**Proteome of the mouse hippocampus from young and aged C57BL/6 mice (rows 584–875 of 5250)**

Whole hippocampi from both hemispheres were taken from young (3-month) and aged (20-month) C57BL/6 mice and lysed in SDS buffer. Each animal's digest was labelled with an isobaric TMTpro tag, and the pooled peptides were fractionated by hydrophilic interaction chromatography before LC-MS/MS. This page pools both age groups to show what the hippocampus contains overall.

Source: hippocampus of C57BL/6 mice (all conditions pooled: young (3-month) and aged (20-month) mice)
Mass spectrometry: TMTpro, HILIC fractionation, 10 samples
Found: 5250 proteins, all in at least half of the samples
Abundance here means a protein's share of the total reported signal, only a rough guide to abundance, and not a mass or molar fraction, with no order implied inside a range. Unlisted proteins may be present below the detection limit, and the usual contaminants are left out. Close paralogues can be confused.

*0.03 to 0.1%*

| Symbol | Name |
| --- | --- |
| Acaa2 | 3-ketoacyl-CoA thiolase, mitochondrial |
| Acaca | Acetyl-CoA carboxylase 1 |
| Acadl | Long-chain specific acyl-CoA dehydrogenase, mitochondrial |
| Acadm | Medium-chain specific acyl-CoA dehydrogenase, mitochondrial |
| Acadvl | Very long-chain specific acyl-CoA dehydrogenase, mitochondrial |
| Aco1 | Cytoplasmic aconitate hydratase |
| Acsbg1 | Long-chain-fatty-acid--CoA ligase ACSBG1 |
| Actn2 | Alpha-actinin-2 |
| Actr1b | Beta-centractin |
| Acyp1 | Acylphosphatase-1 |
| Afg3l2 | Mitochondrial inner membrane m-AAA protease component AFG3L2 |
| Agap3 | Arf-GAP with GTPase, ANK repeat and PH domain-containing protein 3 |
| Agl | Glycogen debranching enzyme |
| Ahcyl1 | S-adenosylhomocysteine hydrolase-like protein 1 |
| Aifm1 | Apoptosis-inducing factor 1, mitochondrial |
| Ak1 | Adenylate kinase isoenzyme 1 |
| Ak3 | GTP:AMP phosphotransferase AK3, mitochondrial |
| Ak5 | Adenylate kinase isoenzyme 5 |
| Akap12 | A-kinase anchor protein 12 |
| Akr1b1 | Aldo-keto reductase family 1 member B1 |
| Akt3 | RAC-gamma serine/threonine-protein kinase |
| Aldh4a1 | Delta-1-pyrroline-5-carboxylate dehydrogenase, mitochondrial |
| Aldh5a1 | Succinate-semialdehyde dehydrogenase, mitochondrial |
| Anks1b | Ankyrin repeat and sterile alpha motif domain-containing protein 1B |
| Ap1b1 | AP-1 complex subunit beta-1 |
| Ap1m1 | AP-1 complex subunit mu-1 |
| Apmap | Adipocyte plasma membrane-associated protein |
| App | Amyloid-beta precursor protein |
| Aqp4 | Aquaporin-4 |
| Arcn1 | Coatomer subunit delta |
| Arf1/Arf3 | ADP-ribosylation factor 1 |
| Arhgap35 | Rho GTPase-activating protein 35 |
| Arhgap39 | Rho GTPase-activating protein 39 |
| Arhgef2 | Rho guanine nucleotide exchange factor 2 |
| Atad3a | ATPase family AAA domain-containing protein 3A |
| Atic | Bifunctional purine biosynthesis protein ATIC |
| Atp5f1c | ATP synthase F(1) complex subunit gamma, mitochondrial |
| Atp5pb | ATP synthase peripheral stalk subunit b, mitochondrial |
| Atp5pf | ATP synthase peripheral stalk subunit F6, mitochondrial |
| Atp6v1c1 | V-type proton ATPase subunit C 1 |
| Auh | Methylglutaconyl-CoA hydratase, mitochondrial |
| Bcr | Breakpoint cluster region protein |
| Blmh | Bleomycin hydrolase |
| Brsk1 | Serine/threonine-protein kinase BRSK1 |
| Bsg | Basigin |
| Cacnb1 | Voltage-dependent L-type calcium channel subunit beta-1 |
| Cacng8 | Voltage-dependent calcium channel gamma-8 subunit |
| Cadm3 | Cell adhesion molecule 3 |
| Calb1 | Calbindin |
| Camk1d | Calcium/calmodulin-dependent protein kinase type 1D |
| Camkv | CaM kinase-like vesicle-associated protein |
| Cask | Peripheral plasma membrane protein CASK |
| Cct6a | T-complex protein 1 subunit zeta |
| Cdc42bpa | Serine/threonine-protein kinase MRCK alpha |
| Cdkl5 | Cyclin-dependent kinase-like 5 |
| Chchd3 | Coiled-coil-helix-coiled-coil-helix domain containing 3 |
| Chd4 | Chromodomain-helicase-DNA-binding protein 4 |
| Chgb | Secretogranin-1 |
| Chl1 | Neural cell adhesion molecule L1-like protein |
| Clint1 | Clathrin interactor 1 |
| Cnrip1 | CB1 cannabinoid receptor-interacting protein 1 |
| Copa | Coatomer subunit alpha |
| Cops2 | COP9 signalosome complex subunit 2 |
| Cops4 | COP9 signalosome complex subunit 4 |
| Coro2b | Coronin-2B |
| Cox4i1 | Cytochrome c oxidase subunit 4 isoform 1, mitochondrial |
| Cox6b1 | Cytochrome c oxidase subunit 6B1 |
| Crocc | Rootletin |
| Ctnnb1 | Catenin beta-1 |
| Ctnnd2 | Catenin delta-2 |
| Ctsd | Cathepsin D |
| Cul2 | Cullin-2 |
| Cul5 | Cullin-5 |
| Cyfip1 | Cytoplasmic FMR1-interacting protein 1 |
| Dhx9 | ATP-dependent RNA helicase A |
| Dlg1 | Disks large homolog 1 |
| Dlgap3 | Disks large-associated protein 3 |
| Dnaja2 | DnaJ homolog subfamily A member 2 |
| Dnajc6 | Auxilin |
| Dnm2 | Dynamin-2 |
| Dock9 | Dedicator of cytokinesis protein 9 |
| Dpp10 | Inactive dipeptidyl peptidase 10 |
| Dpp3 | Dipeptidyl peptidase 3 |
| Dpysl3 | Dihydropyrimidinase-related protein 3 |
| Dpysl4 | Dihydropyrimidinase-related protein 4 |
| Dync1i2 | Cytoplasmic dynein 1 intermediate chain 2 |
| Echs1 | Enoyl-CoA hydratase, mitochondrial |
| Ehd1 | EH domain-containing protein 1 |
| Eif3b | Eukaryotic translation initiation factor 3 subunit B |
| Eif4g3 | Eukaryotic translation initiation factor 4 gamma 3 |
| Eif5b | Eukaryotic translation initiation factor 5B |
| Elavl1 | ELAV-like protein 1 |
| Elmo2 | Engulfment and cell motility protein 2 |
| Enah | Protein enabled homolog |
| Ensa | Alpha-endosulfine |
| Epha4 | Ephrin type-A receptor 4 |
| Epn2 | Epsin-2 |
| Erlin2 | Erlin-2 |
| Etfb | Electron transfer flavoprotein subunit beta |
| Etfdh | Electron transfer flavoprotein-ubiquinone oxidoreductase, mitochondrial |
| Fabp3 | Fatty acid-binding protein, heart |
| FAM120A | Constitutive coactivator of PPAR-gamma-like protein 1 |
| Fh | Fumarate hydratase, mitochondrial |
| Flnb | Filamin-B |
| Flot1 | Flotillin-1 |
| Fscn1 | Fascin |
| G6pdx | Glucose-6-phosphate 1-dehydrogenase X |
| Gak | Cyclin-G-associated kinase |
| Ganab | Neutral alpha-glucosidase AB |
| Git1 | ARF GTPase-activating protein GIT1 |
| Gk | Glycerol kinase |
| Glod4 | Glyoxalase domain-containing protein 4 |
| Gls | Glutaminase kidney isoform, mitochondrial |
| Glul | Glutamine synthetase |
| Gmps | GMP synthase [glutamine-hydrolyzing] |
| Gpd1 | Glycerol-3-phosphate dehydrogenase [NAD(+)], cytoplasmic |
| Gpr158 | Metabotropic glycine receptor |
| Grb2 | Growth factor receptor-bound protein 2 |
| Gria3 | Glutamate receptor |
| Grin2a | Glutamate receptor ionotropic, NMDA 2A |
| Grm3 | Metabotropic glutamate receptor 3 |
| Grm5 | Metabotropic glutamate receptor 5 |
| Gsn | Gelsolin |
| Gtf2i | General transcription factor II-I |
| Hapln1 | Hyaluronan and proteoglycan link protein 1 |
| Hdgf | Hepatoma-derived growth factor |
| Hectd4 | HECT domain E3 ubiquitin protein ligase 4 |
| Hmgb1 | High mobility group protein B1 |
| Hnrnpa0 | Heterogeneous nuclear ribonucleoprotein A0 |
| Hnrnph1 | Heterogeneous nuclear ribonucleoprotein H |
| Hnrnpr | Heterogeneous nuclear ribonucleoprotein Q |
| Hook3 | Protein Hook homolog 3 |
| Hspg2 | Basement membrane-specific heparan sulfate proteoglycan core protein |
| Htt | Huntingtin |
| Idh3b | Isocitrate dehydrogenase |
| Impa1 | Inositol monophosphatase 1 |
| Iqsec2 | IQ motif and SEC7 domain-containing protein 2 |
| Ivd | Isovaleryl-CoA dehydrogenase, mitochondrial |
| Kalrn | Kalirin |
| Khdrbs1 | KH domain-containing, RNA-binding, signal transduction-associated protein 1 |
| Kpnb1 | Importin subunit beta-1 |
| Larp1 | La-related protein 1 |
| Lasp1 | LIM and SH3 domain protein 1 |
| Lta4h | Leukotriene A-4 hydrolase |
| Macroh2a1 | Core histone macro-H2A.1 |
| Magi2 | Membrane-associated guanylate kinase, WW and PDZ domain-containing protein 2 |
| Mapk10 | Mitogen-activated protein kinase |
| Mapk3 | Mitogen-activated protein kinase 3 |
| Marcks | Myristoylated alanine-rich C-kinase substrate |
| Mark2 | Serine/threonine-protein kinase MARK2 |
| Me1 | NADP-dependent malic enzyme |
| Me3 | NADP-dependent malic enzyme, mitochondrial |
| Mecp2 | Methyl-CpG-binding protein 2 |
| Mfn2 | Mitofusin-2 |
| Mpp2 | MAGUK p55 subfamily member 2 |
| Mprip | Myosin phosphatase Rho-interacting protein |
| Mrtfb | Myocardin-related transcription factor B |
| Myef2 | Myelin expression factor 2 |
| Naa15 | N-alpha-acetyltransferase 15, NatA auxiliary subunit |
| Nampt | Nicotinamide phosphoribosyltransferase |
| Napb | Beta-soluble NSF attachment protein |
| Ncan | Neurocan core protein |
| Ndufa4 | Cytochrome c oxidase subunit NDUFA4 |
| Ndufs4 | NADH dehydrogenase [ubiquinone] iron-sulfur protein 4, mitochondrial |
| Ndufv3 | NADH:ubiquinone oxidoreductase core subunit V3 |
| Necap1 | Adaptin ear-binding coat-associated protein 1 |
| Nedd4l | E3 ubiquitin-protein ligase NEDD4-like |
| Nf1 | Neurofibromin |
| Nono | Non-POU domain-containing octamer-binding protein |
| Npm1 | Nucleophosmin |
| Nsfl1c | NSFL1 cofactor p47 |
| Numa1 | Nuclear mitotic apparatus protein 1 |
| Numbl | Numb-like protein |
| Ogt | UDP-N-acetylglucosamine--peptide N-acetylglucosaminyltransferase 110 kDa subunit |
| Pa2g4 | Proliferation-associated protein 2G4 |
| Pacs1 | Phosphofurin acidic cluster sorting protein 1 |
| Pacsin2 | Protein kinase C and casein kinase substrate in neurons protein 2 |
| Pak3 | Serine/threonine-protein kinase PAK 3 |
| Pakap | PALM2-AKAP2 fusion protein |
| Pals2 | Protein PALS2 |
| Pdhx | Pyruvate dehydrogenase protein X component, mitochondrial |
| Pdia6 | Protein disulfide-isomerase A6 |
| Pdxk | Pyridoxal kinase |
| Pex5l | PEX5-related protein |
| Pfn1 | Profilin-1 |
| Pfn2 | Profilin-2 |
| Phactr1 | Phosphatase and actin regulator 1 |
| Phyhip | Phytanoyl-CoA hydroxylase-interacting protein |
| Phyhipl | Phytanoyl-CoA hydroxylase-interacting protein-like |
| Picalm | Phosphatidylinositol-binding clathrin assembly protein |
| Plaa | Phospholipase A-2-activating protein |
| Plcl2 | Inactive phospholipase C-like protein 2 |
| Por | NADPH--cytochrome P450 reductase |
| Ppa1 | Inorganic pyrophosphatase |
| Ppm1a | Protein phosphatase 1A |
| Ppp5c | Serine/threonine-protein phosphatase 5 |
| Prkaca | cAMP-dependent protein kinase catalytic subunit alpha |
| Prpf19 | Pre-mRNA-processing factor 19 |
| Prrt2 | Proline-rich transmembrane protein 2 |
| Psma1 | Proteasome subunit alpha type-1 |
| Psma6 | Proteasome subunit alpha type-6 |
| Psmb5 | Proteasome subunit beta type-5 |
| Psmc2 | 26S proteasome regulatory subunit 7 |
| Psmc3 | 26S proteasome regulatory subunit 6A |
| Ptpn11 | Tyrosine-protein phosphatase non-receptor type 11 |
| Rab10 | Ras-related protein Rab-10 |
| Rab2a | Ras-related protein Rab-2A |
| Rab3gap1 | Rab3 GTPase-activating protein catalytic subunit |
| Rab3gap2 | Rab3 GTPase-activating protein non-catalytic subunit |
| Rab7a | Ras-related protein Rab-7a |
| Rabgap1 | Rab GTPase-activating protein 1 |
| Rap2b | Ras-related protein Rap-2b |
| Rasal1 | RasGAP-activating-like protein 1 |
| Rbm14 | RNA-binding protein 14 |
| Rcn2 | Reticulocalbin-2 |
| Rheb | GTP-binding protein Rheb |
| Rpl4 | Large ribosomal subunit protein uL4 |
| Rpl5 | Large ribosomal subunit protein uL18 |
| Rpl6 | Large ribosomal subunit protein eL6 |
| Rps10 |  |
| Rps3a | Small ribosomal subunit protein eS1 |
| Rps4x | Small ribosomal subunit protein eS4 |
| Rps8 | Small ribosomal subunit protein eS8 |
| Rpsa | Small ribosomal subunit protein uS2 |
| Rufy3 | Protein RUFY3 |
| Sacm1l | Phosphatidylinositol-3-phosphatase SAC1 |
| Scamp1 | Secretory carrier-associated membrane protein 1 |
| Scamp5 | Secretory carrier-associated membrane protein 5 |
| Selenbp1/Selenbp2 | Methanethiol oxidase |
| Septin4 | Septin-4 |
| Septin6 | Septin-6 |
| Septin8 | Septin-8 |
| Serbp1 | SERPINE1 mRNA-binding protein 1 |
| Serpina1a/Serpina1c | Alpha-1-antitrypsin 1-1 |
| Sf3b1 | Splicing factor 3B subunit 1 |
| Sf3b2 | Splicing factor 3B subunit 2 |
| Sf3b3 | Splicing factor 3B subunit 3 |
| Sfpq | Splicing factor, proline- and glutamine-rich |
| Sh3bgrl3 | SH3 domain-binding glutamic acid-rich-like protein 3 |
| Skp1 | S-phase kinase-associated protein 1 |
| Slc17a7 | Vesicular glutamate transporter 1 |
| Slc25a22 | Mitochondrial glutamate carrier 1 |
| Slc25a4 | ADP/ATP translocase 1 |
| Slc4a4 | Anion exchange protein |
| Slc8a1 | Sodium/calcium exchanger 1 |
| Smarcc2 | SWI/SNF complex subunit SMARCC2 |
| Smc1a | Structural maintenance of chromosomes protein 1A |
| Sncg | Gamma-synuclein |
| Snx1 | Sorting nexin-1 |
| Snx2 | Sorting nexin-2 |
| Spag9 | C-Jun-amino-terminal kinase-interacting protein 4 |
| Specc1 | Cytospin-B |
| Srgap2 | SLIT-ROBO Rho GTPase-activating protein 2 |
| Ssb | Lupus La protein homolog |
| St13 | Hsc70-interacting protein |
| Stam | Signal transducing adapter molecule 1 |
| Stmn1 | Stathmin |
| Strn | Striatin |
| Stxbp5l | Syntaxin-binding protein 5-like |
| Sv2b | Synaptic vesicle glycoprotein 2B |
| Synpo | Synaptopodin |
| Tagln | Transgelin |
| Taldo1 | Transaldolase |
| Taok1 | Serine/threonine-protein kinase TAO1 |
| Tceal5 | Transcription elongation factor A protein-like 5 |
| Tecpr1 | Tectonin beta-propeller repeat-containing protein 1 |
| Tenm2 | Teneurin-2 |
| Tfg | TFG protein |
| Thrap3 | Thyroid hormone receptor-associated protein 3 |
| Thy1 | Thy-1 membrane glycoprotein |
| Tjp2 | Tight junction protein 2 |
| Tnik | Traf2 and NCK-interacting protein kinase |
| Tom1l2 | TOM1-like protein 2 |
| Top2b | DNA topoisomerase 2-beta |
| Tppp3 | Tubulin polymerization-promoting protein family member 3 |
| Uba2 | SUMO-activating enzyme subunit 2 |
| Ubap2l | Ubiquitin-associated protein 2-like |
| Ube2o | (E3-independent) E2 ubiquitin-conjugating enzyme UBE2O |
| Ube3a | Ubiquitin-protein ligase E3A |
| Uqcrb | Cytochrome b-c1 complex subunit 7 |
| Usp14 | Ubiquitin carboxyl-terminal hydrolase 14 |
| Vapa | Vesicle-associated membrane protein-associated protein A |
| Vat1l | Synaptic vesicle membrane protein VAT-1 homolog-like |
| Vcpip1 | Deubiquitinating protein VCPIP1 |
| Vdac3 | Non-selective voltage-gated ion channel VDAC3 |
| Vps13a | Intermembrane lipid transfer protein VPS13A |
| Vps26b | Vacuolar protein sorting-associated protein 26B |
| Wars1 | Tryptophan--tRNA ligase, cytoplasmic |
| Wasf1 | Actin-binding protein WASF1 |
| Wbp2 | WW domain-binding protein 2 |
| Wdr44 | WD repeat-containing protein 44 |
| Xpnpep1 | Xaa-Pro aminopeptidase 1 |